## Pseudomonas putida PP_3550 (Transcriptional regulator EmrR)

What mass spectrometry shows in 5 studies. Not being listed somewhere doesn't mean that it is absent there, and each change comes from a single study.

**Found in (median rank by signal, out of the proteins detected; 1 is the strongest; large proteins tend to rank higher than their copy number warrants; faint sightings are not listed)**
* cultured cells | #1600 of 2600 (4 studies, 960 to 2600)

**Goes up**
* engineered Pseudomonas putida KT2440 strain grown in M9 minimal medium | p-coumarate added to D-alanine and L-malate vs D-alanine and L-malate alone | quantified only in pCA + ala + mal (n=3)
* Pseudomonas putida KT2440 engineered strain 2595 | 24 h vs 8 h in deepwell plates | 3.6x (n=3)
* Pseudomonas putida KT2440 engineered strain 2595 | 48 h vs 8 h in deepwell plates | 3.5x (n=3)

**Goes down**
* Pseudomonas putida KT2440 cells | 50 uM PQQ vs DMSO, start-phase culture | 2.5x (n=4)
* rhamnolipid-producing Pseudomonas putida JAG1 (KT2440 derivative) cells grown in M9 mineral medium | acetate vs glucose as sole carbon source | 1.8x (n=5)